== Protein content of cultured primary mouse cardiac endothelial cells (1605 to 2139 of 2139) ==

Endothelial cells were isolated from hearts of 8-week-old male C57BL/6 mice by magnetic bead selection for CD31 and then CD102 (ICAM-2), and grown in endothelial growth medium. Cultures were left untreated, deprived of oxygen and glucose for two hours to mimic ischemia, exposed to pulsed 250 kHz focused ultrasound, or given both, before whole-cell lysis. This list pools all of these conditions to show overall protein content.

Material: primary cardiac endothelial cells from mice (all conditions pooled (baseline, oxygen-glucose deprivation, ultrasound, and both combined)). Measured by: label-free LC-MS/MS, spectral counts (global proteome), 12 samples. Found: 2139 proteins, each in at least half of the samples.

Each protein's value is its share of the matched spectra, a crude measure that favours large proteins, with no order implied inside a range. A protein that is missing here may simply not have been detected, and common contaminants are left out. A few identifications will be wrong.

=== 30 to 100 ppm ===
gene	name
Aak1	AP2-associated protein kinase 1
Abat	4-aminobutyrate aminotransferase, mitochondrial
Abcg2	Broad substrate specificity ATP-binding cassette transporter ABCG2
Acaca	Acetyl-CoA carboxylase 1
Acot13	Acyl-coenzyme A thioesterase 13
Acp2	Lysosomal acid phosphatase
Actr10	Actin-related protein 10
Actr1b	Beta-centractin
Adam9	Disintegrin and metalloproteinase domain-containing protein 9
Adprh	ADP-ribosylhydrolase ARH1
Agfg1	Arf-GAP domain and FG repeat-containing protein 1
Ahctf1	Protein ELYS
Aida	Axin interactor, dorsalization-associated protein
Aip	AH receptor-interacting protein
Akap5	A-kinase anchor protein 5
Akap8	A-kinase anchor protein 8
Aldh1a2	Retinal dehydrogenase 2
Aldh4a1	Delta-1-pyrroline-5-carboxylate dehydrogenase, mitochondrial
Amdhd2	N-acetylglucosamine-6-phosphate deacetylase
Ank2	Ankyrin-2
Ankrd17	Ankyrin repeat domain-containing protein 17
Ano10	Anoctamin-10
Ap1g1	AP-1 complex subunit gamma-1
Ap2s1	AP-2 complex subunit sigma
Ap3s1	AP-3 complex subunit sigma-1
Apip	Methylthioribulose-1-phosphate dehydratase
App	Amyloid-beta precursor protein
Arhgap28	Rho GTPase-activating protein 28
Arhgef18	Rho guanine nucleotide exchange factor 18
Arih1	E3 ubiquitin-protein ligase ARIH1
Asap2	Arf-GAP with SH3 domain, ANK repeat and PH domain-containing protein 2
Aspscr1	Tether containing UBX domain for GLUT4
Atad1	Outer mitochondrial transmembrane helix translocase
Ate1	Arginyl-tRNA--protein transferase 1
Atg16l1	Autophagy-related protein 16-1
Atg5	Autophagy protein 5
Atl2	Atlastin-2
Atp1b1	Sodium/potassium-transporting ATPase subunit beta-1
Atp6v0d1	V-type proton ATPase subunit d 1
Atp6v1f	V-type proton ATPase subunit F
Atp6v1h	V-type proton ATPase subunit H
Atrx	Transcriptional regulator ATRX
Atxn10	Ataxin-10
Babam1	BRISC and BRCA1-A complex member 1
Basp1	Brain acid soluble protein 1
Bcat2	Branched-chain-amino-acid aminotransferase, mitochondrial
Bgn	Biglycan
Bmp2k	BMP-2-inducible protein kinase
Bpnt2	Golgi-resident adenosine 3',5'-bisphosphate 3'-phosphatase
Brix1	Ribosome biogenesis protein BRX1 homolog
Brk1	Protein BRICK1
Bsdc1	BSD domain-containing protein 1
Camk1	Calcium/calmodulin-dependent protein kinase type 1
Cand2	Cullin-associated NEDD8-dissociated protein 2
Capns1	Calpain small subunit 1
Casc3	Protein CASC3
Cbr2	Carbonyl reductase [NADPH] 2
CBWD1_MOUSE	COBW domain-containing protein 1
Ccdc22	Coiled-coil domain-containing protein 22
Ccdc25	Coiled-coil domain-containing protein 25
Cd44	CD44 antigen
Cd93	Complement component C1q receptor
Cdc5l	Cell division cycle 5-like protein
Cdk2	Cyclin-dependent kinase 2
Cdk5	Cyclin-dependent kinase 5
Cdk5rap3	CDK5 regulatory subunit-associated protein 3
Cdr2l	Cerebellar degeneration-related protein 2-like
Cemip2	Cell surface hyaluronidase
Cfl2	Cofilin-2
Chd1/Chd2	Chromodomain-helicase-DNA-binding protein 1
Chid1	Chitinase domain-containing protein 1
Chmp2b	Charged multivesicular body protein 2b
Cluh	Clustered mitochondria protein homolog
CMC2_MOUSE	Calcium-binding mitochondrial carrier protein Aralar2
Cnn1	Calponin-1
Cnot2	CCR4-NOT transcription complex subunit 2
Cnot3	CCR4-NOT transcription complex subunit 3
Cobll1	Cordon-bleu protein-like 1
Col18a1	Collagen alpha-1(XVIII) chain
Col4a2	Collagen alpha-2(IV) chain
Col5a2	Collagen alpha-2(V) chain
Col8a1	Collagen alpha-1(VIII) chain
Commd9	COMM domain-containing protein 9
Cops3	COP9 signalosome complex subunit 3
Cops5	COP9 signalosome complex subunit 5
Cops6	COP9 signalosome complex subunit 6
Copz2	Coatomer subunit zeta-2
Cplx2	Complexin-2
Cpox	Oxygen-dependent coproporphyrinogen-III oxidase, mitochondrial
Cpsf2	Cleavage and polyadenylation specificity factor subunit 2
Cpsf7	Cleavage and polyadenylation specificity factor subunit 7
Cryz	Quinone oxidoreductase
Csf1	Macrophage colony-stimulating factor 1
Csk/Matk	Tyrosine-protein kinase CSK
Csnk1d	Casein kinase I isoform delta
Cst3	Cystatin-C
Cstf2/Cstf2t	Cleavage stimulation factor subunit 2
Ctsh	Pro-cathepsin H
Cul1	Cullin-1
Cul4a	Cullin-4A
Cux1	Protein CASP
Cyb5r1	NADH-cytochrome b5 reductase 1
Cybc1	Cytochrome b-245 chaperone 1
Cyp20a1	Cytochrome P450 20A1
CYR61_MOUSE	Protein CYR61
Cyrib	CYFIP-related Rac1 interactor B
Dazap1	DAZ-associated protein 1
Dbi	Acyl-CoA-binding protein
Dcaf7	DDB1- and CUL4-associated factor 7
Ddrgk1	DDRGK domain-containing protein 1
Ddx6	Probable ATP-dependent RNA helicase DDX6
Des	Desmin
Diaph1	Protein diaphanous homolog 1
Dido1	Death-inducer obliterator 1
Dkc1	H/ACA ribonucleoprotein complex subunit DKC1
Dlat	Dihydrolipoyllysine-residue acetyltransferase component of pyruvate dehydrogenase complex, mitochondrial
Dnajb4	DnaJ homolog subfamily B member 4
Dnmt1	DNA (cytosine-5)-methyltransferase 1
Dnttip2	Deoxynucleotidyltransferase terminal-interacting protein 2
Dock4	Dedicator of cytokinesis protein 4
Dock7	Dedicator of cytokinesis protein 7
Dpp9	Dipeptidyl peptidase 9
Dtymk	Thymidylate kinase
Dysf	Dysferlin
Ebna1bp2	Probable rRNA-processing protein EBP2
Eci2	Enoyl-CoA delta isomerase 2
Eef1e1	Eukaryotic translation elongation factor 1 epsilon-1
Eif1a	Eukaryotic translation initiation factor 1A
Eif2ak2	Interferon-induced, double-stranded RNA-activated protein kinase
Eif2b2	Translation initiation factor eIF2B subunit beta
Eif2b5	Translation initiation factor eIF2B subunit epsilon
Eif3e	Eukaryotic translation initiation factor 3 subunit E
Eif4a2	Eukaryotic initiation factor 4A-II
Elmo1/Elmo2	Engulfment and cell motility protein 1
Elp3	Elongator complex protein 3
Emc3	ER membrane protein complex subunit 3
Emc7	Endoplasmic reticulum membrane protein complex subunit 7
Epha2	Ephrin type-A receptor 2
Erbin	Erbin
Erh	Enhancer of rudimentary homolog
Erlec1	Endoplasmic reticulum lectin 1
Erlin2	Erlin-2
Ero1a	ERO1-like protein alpha
Erp29	Endoplasmic reticulum resident protein 29
Etv6	Transcription factor ETV6
Exoc1	Exocyst complex component 1
Exoc4	Exocyst complex component 4
Exoc5	Exocyst complex component 5
Exosc6	Exosome complex component MTR3
F11r	Junctional adhesion molecule A
Faim	Fas apoptotic inhibitory molecule 1
Fam177a1	Protein FAM177A1
Fam3c	Protein FAM3C
Fam50a	Protein FAM50A
Farp1	FERM, ARHGEF and pleckstrin domain-containing protein 1
Fblim1	Filamin-binding LIM protein 1
Fech	Ferrochelatase, mitochondrial
Fen1	Flap endonuclease 1
Fhod1	FH1/FH2 domain-containing protein 1
Flot1	Flotillin-1
Ftl1	Ferritin light chain 1
Gale	UDP-glucose 4-epimerase
Galk2	N-acetylgalactosamine kinase
Galnt1	Polypeptide N-acetylgalactosaminyltransferase 1
Gapvd1	GTPase-activating protein and VPS9 domain-containing protein 1
Gbp4	Guanylate-binding protein 4
Gcc2	GRIP and coiled-coil domain-containing protein 2
Gcdh	Glutaryl-CoA dehydrogenase, mitochondrial
Gfap	Glial fibrillary acidic protein
Gfm1	Elongation factor G, mitochondrial
Gfpt1	Glutamine--fructose-6-phosphate aminotransferase [isomerizing] 1
Gng12	Guanine nucleotide-binding protein G(I)/G(S)/G(O) subunit gamma-12
Golga3	Golgin subfamily A member 3
Gpc6	Glypican-6
Gpi	Glucose-6-phosphate isomerase
Gpx1	Glutathione peroxidase 1
Grcc10	Protein C10
Grwd1	Glutamate-rich WD repeat-containing protein 1
Gsk3a	Glycogen synthase kinase-3 alpha
Gstt1	Glutathione S-transferase theta-1
H2bc4/H2bc9	Histone H2B type 1-C/E/G
Hagh	Hydroxyacylglutathione hydrolase, mitochondrial
Hccs	Holocytochrome c-type synthase
Hcfc1	Host cell factor 1
Hexb	Beta-hexosaminidase subunit beta
Hexim1	Protein HEXIM1
Hibadh	3-hydroxyisobutyrate dehydrogenase, mitochondrial
Hid1	Protein HID1
Hmg20a	High mobility group protein 20A
Hnrnpdl	Heterogeneous nuclear ribonucleoprotein D-like
Hnrnpll	Heterogeneous nuclear ribonucleoprotein L-like
Hs1bp3	HCLS1-binding protein 3
Hspa13	Heat shock 70 kDa protein 13
Hspa4l	Heat shock 70 kDa protein 4L
Htatip2	Protein HTATIP2
Htra1	Serine protease HTRA1
Hyal2	Hyaluronidase-2
Idi1	Isopentenyl-diphosphate Delta-isomerase 1
Igf1r	Insulin-like growth factor 1 receptor
Ik	Protein Red
Il6st	Interleukin-6 receptor subunit beta
Ilkap	Integrin-linked kinase-associated serine/threonine phosphatase 2C
Impa2	Inositol monophosphatase 2
Ints3	Integrator complex subunit 3
Ipo4	Importin-4
Itgb4	Integrin beta-4
Itsn2	Intersectin-2
Ivd	Isovaleryl-CoA dehydrogenase, mitochondrial
Jak1	Tyrosine-protein kinase JAK1
Jcad	Junctional cadherin 5-associated protein
Kank2	KN motif and ankyrin repeat domain-containing protein 2
Katnip	Katanin-interacting protein
Kif5c	Kinesin heavy chain isoform 5C
Kpna2	Importin subunit alpha-1
Kpna6	Importin subunit alpha-7
Lamp1	Lysosome-associated membrane glycoprotein 1
Larp4	La-related protein 4
Lclat1	Lysocardiolipin acyltransferase 1
Lig1	DNA ligase 1
Lig3	DNA ligase 3
Lin7c	Protein lin-7 homolog C
Lnpep	Leucyl-cystinyl aminopeptidase
Lrrc58	Leucine-rich repeat-containing protein 58
Lrrc8a	Volume-regulated anion channel subunit LRRC8A
Lrrfip2	Leucine-rich repeat flightless-interacting protein 2
Luc7l3	Luc7-like protein 3
Lyve1	Lymphatic vessel endothelial hyaluronic acid receptor 1
Macroh2a2	Core histone macro-H2A.2
Maged1	Melanoma-associated antigen D1
Man2b2	Epididymis-specific alpha-mannosidase
Map2	Microtubule-associated protein 2
Map2k2	Dual specificity mitogen-activated protein kinase kinase 2
Map6	Microtubule-associated protein 6
Mapk9	Mitogen-activated protein kinase 9
Mapre3	Microtubule-associated protein RP/EB family member 3
Mark2	Serine/threonine-protein kinase MARK2
Mark3	MAP/microtubule affinity-regulating kinase 3
Mcrip1	Mapk-regulated corepressor-interacting protein 1
Mcts1	Malignant T-cell-amplified sequence 1
Mdh1	Malate dehydrogenase, cytoplasmic
Me2	NAD-dependent malic enzyme, mitochondrial
Mfge8	Lactadherin
Mia2	Melanoma inhibitory activity protein 2
Micu2	Calcium uptake protein 2, mitochondrial
MKL1_MOUSE	MKL/myocardin-like protein 1
MMGT1_MOUSE	Membrane magnesium transporter 1
Mmut	Methylmalonyl-CoA mutase, mitochondrial
Mob1a/Mob1b	MOB kinase activator 1A
Mob4	MOB-like protein phocein
Mov10	Putative helicase MOV-10
MPP5_MOUSE	MAGUK p55 subfamily member 5
Mrpl12	Large ribosomal subunit protein bL12m
Mrpl15	Large ribosomal subunit protein uL15m
Mrpl3	Large ribosomal subunit protein uL3m
Mrpl43	Large ribosomal subunit protein mL43
Mrpl53	Large ribosomal subunit protein mL53
Mrpl58	Large ribosomal subunit protein mL62
Mrps22	Small ribosomal subunit protein mS22
Mrps31	Small ribosomal subunit protein mS31
Mrps6	Small ribosomal subunit protein bS6m
Mrps7	Small ribosomal subunit protein uS7m
Msh6	DNA mismatch repair protein Msh6
Msto1	Protein misato homolog 1
Mtfr1l	Mitochondrial fission regulator 1-like
Mtmr2	Phosphatidylinositol-3,5-bisphosphate 3-phosphatase MTMR2
Mxra7	Matrix-remodeling-associated protein 7
Myadm	Myeloid-associated differentiation marker
Mycbp	c-Myc-binding protein
Myh14	Myosin-14
Myl1/Myl3	Myosin light chain 1/3, skeletal muscle isoform
Myo1b	Unconventional myosin-Ib
Myo5a	Unconventional myosin-Va
Naa10/Naa11	N-alpha-acetyltransferase 10
Naga	Alpha-N-acetylgalactosaminidase
Nampt	Nicotinamide phosphoribosyltransferase
Napg	Gamma-soluble NSF attachment protein
Nbea	Neurobeachin
Ndrg1	Protein NDRG1
Ndufb6	NADH dehydrogenase [ubiquinone] 1 beta subcomplex subunit 6
Ndufb8	NADH dehydrogenase [ubiquinone] 1 beta subcomplex subunit 8, mitochondrial
Ndufs8	NADH dehydrogenase [ubiquinone] iron-sulfur protein 8, mitochondrial
Necap2	Adaptin ear-binding coat-associated protein 2
Nedd4l	E3 ubiquitin-protein ligase NEDD4-like
Nemf	Ribosome quality control complex subunit NEMF
Nfkb1	Nuclear factor NF-kappa-B p105 subunit
Nfs1	Cysteine desulfurase
Nid2	Nidogen-2
Nipsnap1	Protein NipSnap homolog 1
Nop16	Nucleolar protein 16
Notch1	Neurogenic locus notch homolog protein 1
Npr3	Atrial natriuretic peptide receptor 3
Nsrp1	Nuclear speckle splicing regulatory protein 1
Nudcd2	NudC domain-containing protein 2
Numb	Protein numb homolog
Nup160	Nuclear pore complex protein Nup160
Nup214	Nuclear pore complex protein Nup214
Nup88	Nuclear pore complex protein Nup88
Ociad1	OCIA domain-containing protein 1
Ogt	UDP-N-acetylglucosamine--peptide N-acetylglucosaminyltransferase 110 kDa subunit
P3h3	Prolyl 3-hydroxylase 3
Pacs1	Phosphofurin acidic cluster sorting protein 1
Pak1ip1	p21-activated protein kinase-interacting protein 1
Papss1	Bifunctional 3'-phosphoadenosine 5'-phosphosulfate synthase 1
Parva	Alpha-parvin
Pbxip1	Pre-B-cell leukemia transcription factor-interacting protein 1
Pcca	Propionyl-CoA carboxylase alpha chain, mitochondrial
Pdcd11	Protein RRP5 homolog
Pdcd4	Programmed cell death protein 4
Pds5a	Sister chromatid cohesion protein PDS5 homolog A
Pebp1	Phosphatidylethanolamine-binding protein 1
PERQ2_MOUSE	PERQ amino acid-rich with GYF domain-containing protein 2
Pes1	Pescadillo homolog
Pex19	Peroxisomal biogenesis factor 19
Pfdn6	Prefoldin subunit 6
Pin4	Peptidyl-prolyl cis-trans isomerase NIMA-interacting 4
Pkn1	Serine/threonine-protein kinase N1
Pla2g4a	Cytosolic phospholipase A2
Plcd1	1-phosphatidylinositol 4,5-bisphosphate phosphodiesterase delta-1
Plekho2	Pleckstrin homology domain-containing family O member 2
Pml	Protein PML
Pofut1	GDP-fucose protein O-fucosyltransferase 1
Pofut2	GDP-fucose protein O-fucosyltransferase 2
Poldip2	Polymerase delta-interacting protein 2
Ppih	Peptidyl-prolyl cis-trans isomerase H
Ppil2	RING-type E3 ubiquitin-protein ligase PPIL2
Ppm1a	Protein phosphatase 1A
Ppm1b	Protein phosphatase 1B
Ppp1cb/Ppp1cc	Serine/threonine-protein phosphatase PP1-beta catalytic subunit
Ppp1r7	Protein phosphatase 1 regulatory subunit 7
Ppp1r8	Nuclear inhibitor of protein phosphatase 1
Ppp1r9b	Neurabin-2
Ppp2r5c	Serine/threonine-protein phosphatase 2A 56 kDa regulatory subunit gamma isoform
Ppp4r2	Serine/threonine-protein phosphatase 4 regulatory subunit 2
Ppp5c	Serine/threonine-protein phosphatase 5
PRDBP_MOUSE	Protein kinase C delta-binding protein
Prkacb	cAMP-dependent protein kinase catalytic subunit beta
Prkar2a/Prkar2b	cAMP-dependent protein kinase type II-alpha regulatory subunit
Prkar2b	cAMP-dependent protein kinase type II-beta regulatory subunit
Prkra	Interferon-inducible double-stranded RNA-dependent protein kinase activator A
Prmt5	Protein arginine N-methyltransferase 5
Prpf31	U4/U6 small nuclear ribonucleoprotein Prp31
Prpf38a	Pre-mRNA-splicing factor 38A
Prrc1	Protein PRRC1
Pter	N-acetyltaurine hydrolase
Ptgr1	Prostaglandin reductase 1
Ptk2b	Protein-tyrosine kinase 2-beta
Ptpn14	Tyrosine-protein phosphatase non-receptor type 14
Ptrh2	Peptidyl-tRNA hydrolase 2, mitochondrial
Puf60	Poly(U)-binding-splicing factor PUF60
Pum1	Pumilio homolog 1
Purb	Transcriptional regulator protein Pur-beta
Pwp2	Periodic tryptophan protein 2 homolog
Rab17	Ras-related protein Rab-17
Rab33b	Ras-related protein Rab-33B
Rab3gap2	Rab3 GTPase-activating protein non-catalytic subunit
Ralgapb	Ral GTPase-activating protein subunit beta
Rangap1	Ran GTPase-activating protein 1
Rasa3	Ras GTPase-activating protein 3
Rasa4	Ras GTPase-activating protein 4
Raver1	Ribonucleoprotein PTB-binding 1
Rbbp6	E3 ubiquitin-protein ligase RBBP6
Rcc1	Regulator of chromosome condensation
Ripor1	Rho family-interacting cell polarization regulator 1
Rnf185	E3 ubiquitin-protein ligase RNF185
RNT2_MOUSE	Ribonuclease T2
Rpe	Ribulose-phosphate 3-epimerase
Rps6ka3	Ribosomal protein S6 kinase alpha-3
Rrs1	Ribosome biogenesis regulatory protein homolog
Rtn3	Reticulon-3
Rwdd1	RWD domain-containing protein 1
Rwdd4	RWD domain-containing protein 4
Sar1a	Small COPII coat GTPase SAR1A
Sart1	U4/U6.U5 tri-snRNP-associated protein 1
Scamp2	Secretory carrier-associated membrane protein 2
Scarf1	Scavenger receptor class F member 1
Scrib	Protein scribble homolog
Scrn1	Secernin-1
Sdf2	Stromal cell-derived factor 2
Sdhc	Succinate dehydrogenase cytochrome b560 subunit, mitochondrial
Selenoo	Protein adenylyltransferase SelO, mitochondrial
Setd3	Actin-histidine N-methyltransferase
Sf3a2	Splicing factor 3A subunit 2
Sgms2	Phosphatidylcholine:ceramide cholinephosphotransferase 2
Shroom2	Protein Shroom2
Sil1	Nucleotide exchange factor SIL1
Skp1	S-phase kinase-associated protein 1
Slc12a2	Solute carrier family 12 member 2
Slc38a10	Solute carrier family 38 member 10
Slc3a2	Amino acid transporter heavy chain SLC3A2
Smarcc1/Smarcc2	SWI/SNF complex subunit SMARCC1
Smarcd2	SWI/SNF-related matrix-associated actin-dependent regulator of chromatin subfamily D member 2
Smarce1	SWI/SNF-related matrix-associated actin-dependent regulator of chromatin subfamily E member 1
Smc2	Structural maintenance of chromosomes protein 2
Smpd2	Sphingomyelin phosphodiesterase 2
Smtn	Smoothelin
Sncg	Gamma-synuclein
Snrnp40	U5 small nuclear ribonucleoprotein 40 kDa protein
Snrnp70	U1 small nuclear ribonucleoprotein 70 kDa
Snrpa1	U2 small nuclear ribonucleoprotein A'
Snx7	Sorting nexin-7
Spag7	Sperm-associated antigen 7
Spcs1	Signal peptidase complex subunit 1
Spr	Sepiapterin reductase
Sptlc2	Serine palmitoyltransferase 2
Sqstm1	Sequestosome-1
Srgap2	SLIT-ROBO Rho GTPase-activating protein 2
Ssr1	Translocon-associated protein subunit alpha
Ssu72	RNA polymerase II subunit A C-terminal domain phosphatase SSU72
St3gal1	CMP-N-acetylneuraminate-beta-galactosamide-alpha-2,3-sialyltransferase 1
Stam	Signal transducing adapter molecule 1
Stat1	Signal transducer and activator of transcription 1
Sting1	Stimulator of interferon genes protein
Strn	Striatin
Stx12	Syntaxin-12
Stx16	Syntaxin-16
Stx18	Syntaxin-18
Stx5	Syntaxin-5
Stxbp3	Syntaxin-binding protein 3
Surf6	Surfeit locus protein 6
Swi5	DNA repair protein SWI5 homolog
Szrd1	SUZ RNA-binding domain-containing
Tbc1d4	TBC1 domain family member 4
Tbc1d8b	TBC1 domain family member 8B
Tbce	Tubulin-specific chaperone E
Tbcel	Tubulin-specific chaperone cofactor E-like protein
Tcea1	Transcription elongation factor A protein 1
Thumpd1	THUMP domain-containing protein 1
Tm9sf1	Transmembrane 9 superfamily member 1
Tm9sf4	Transmembrane 9 superfamily member 4
Tmed5	Transmembrane emp24 domain-containing protein 5
Tmem106b	Transmembrane protein 106B
Tmem214	Transmembrane protein 214
Tmem30a	Cell cycle control protein 50A
Tmx4	Thioredoxin-related transmembrane protein 4
Tns3	Tensin-3
Tomm40	Mitochondrial import receptor subunit TOM40 homolog
Trip6	Thyroid receptor-interacting protein 6
Tsfm	Elongation factor Ts, mitochondrial
Tsnax	Translin-associated protein X
Ttn	Titin
Twf1	Twinfilin-1
Txndc15	Thioredoxin domain-containing protein 15
Txndc17	Thioredoxin domain-containing protein 17
Txndc9	Thioredoxin domain-containing protein 9
Uap1	UDP-N-acetylhexosamine pyrophosphorylase
Uba3	NEDD8-activating enzyme E1 catalytic subunit
Ubap2	Ubiquitin-associated protein 2
Ube2d3	Ubiquitin-conjugating enzyme E2 D3
Ubfd1	Ubiquitin domain-containing protein UBFD1
Ubqln1	Ubiquilin-1
Ubqln2	Ubiquilin-2
Ubtf	Nucleolar transcription factor 1
Ubxn6	UBX domain-containing protein 6
Uchl5	Ubiquitin carboxyl-terminal hydrolase isozyme L5
Uck2	Uridine-cytidine kinase 2
Ufl1	E3 UFM1-protein ligase 1
Unc45a	Protein unc-45 homolog A
Usp15	Ubiquitin carboxyl-terminal hydrolase 15
Usp47	Ubiquitin carboxyl-terminal hydrolase 47
Vamp4	Vesicle-associated membrane protein 4
Vamp8	Vesicle-associated membrane protein 8
Vps11	Vacuolar protein sorting-associated protein 11 homolog
Vps16	Vacuolar protein sorting-associated protein 16 homolog
Vps25	Vacuolar protein-sorting-associated protein 25
Vps45	Vacuolar protein sorting-associated protein 45
Vps4a	Vacuolar protein sorting-associated protein 4A
Wbp11	WW domain-binding protein 11
Wdr11	WD repeat-containing protein 11
WDR61_MOUSE	WD repeat-containing protein 61
Wwc2	Protein WWC2
Yif1b	Protein YIF1B
Zc3h15	Zinc finger CCCH domain-containing protein 15
Zc3h4	Zinc finger CCCH domain-containing protein 4
Zmat2	Zinc finger matrin-type protein 2
Zmym4	Zinc finger MYM-type protein 4
Znf326	DBIRD complex subunit ZNF326
Zpr1	Zinc finger protein ZPR1

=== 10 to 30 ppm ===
gene_name	description
Anxa4	Annexin A4
Bcl2l13	Bcl-2-like protein 13
Birc6	Dual E2 ubiquitin-conjugating enzyme/E3 ubiquitin-protein ligase BIRC6
Bod1l	Biorientation of chromosomes in cell division protein 1-like 1
Camk2b/Camk2g	Calcium/calmodulin-dependent protein kinase type II subunit beta
Ccar2	Cell cycle and apoptosis regulator protein 2
Cdc26	Anaphase-promoting complex subunit CDC26
Chmp1b1	Charged multivesicular body protein 1B1
Cog7	Conserved oligomeric Golgi complex subunit 7
Cpsf1	Cleavage and polyadenylation specificity factor subunit 1
Cuedc1	CUE domain-containing protein 1
Cyp1b1	Cytochrome P450 1B1
Dnajb1	DnaJ homolog subfamily B member 1
Eif3m	Eukaryotic translation initiation factor 3 subunit M
Epb41l3	Band 4.1-like protein 3
Fhad1	Forkhead-associated domain-containing protein 1
Fhip2a	FHF complex subunit HOOK interacting protein 2A
Fkbp15	FK506-binding protein 15
Heatr5b	HEAT repeat-containing protein 5B
Hgh1	Protein HGH1 homolog
Hmgcl	Hydroxymethylglutaryl-CoA lyase, mitochondrial
Isyna1	Inositol-3-phosphate synthase 1
Itpr2	Inositol 1,4,5-trisphosphate-gated calcium channel ITPR2
Kif13a	Kinesin-like protein KIF13A
Kpna3	Importin subunit alpha-4
Man2b1	Lysosomal alpha-mannosidase
Mbd2	Methyl-CpG-binding domain protein 2
Mccc2	Methylcrotonoyl-CoA carboxylase beta chain, mitochondrial
Mff	Mitochondrial fission factor
Mpdz	Multiple PDZ domain protein
Mrpl47	Large ribosomal subunit protein uL29m
Mtatp8	ATP synthase F(0) complex subunit 8
Mtor	Serine/threonine-protein kinase mTOR
Myo1g	Unconventional myosin-Ig
Myoc	Myocilin
Ndufb10	NADH dehydrogenase [ubiquinone] 1 beta subcomplex subunit 10
Nob1	RNA-binding protein NOB1
Pafah1b1	Platelet-activating factor acetylhydrolase IB subunit beta
Pip4k2a/Pip4k2b	Phosphatidylinositol 5-phosphate 4-kinase type-2 alpha
Pip4k2c	Phosphatidylinositol 5-phosphate 4-kinase type-2 gamma
Plau	Urokinase-type plasminogen activator
Pmpcb	Mitochondrial-processing peptidase subunit beta
Psap	Prosaposin
Ptgr2	Prostaglandin reductase 2
Ptk2	Focal adhesion kinase 1
Rab3gap1	Rab3 GTPase-activating protein catalytic subunit
Relch	RAB11-binding protein RELCH
Rgl2	Ral guanine nucleotide dissociation stimulator-like 2
Rin1	Ras and Rab interactor 1
Sgta	Small glutamine-rich tetratricopeptide repeat-containing protein alpha
Srsf9	Serine/arginine-rich splicing factor 9
Stat6	Signal transducer and transcription activator 6
Tfrc	Transferrin receptor protein 1
Tmx2	Thioredoxin-related transmembrane protein 2
Uba6	Ubiquitin-like modifier-activating enzyme 6
Uqcrq	Cytochrome b-c1 complex subunit 8
Usp19	Ubiquitin carboxyl-terminal hydrolase 19
Zc3h18	Zinc finger CCCH domain-containing protein 18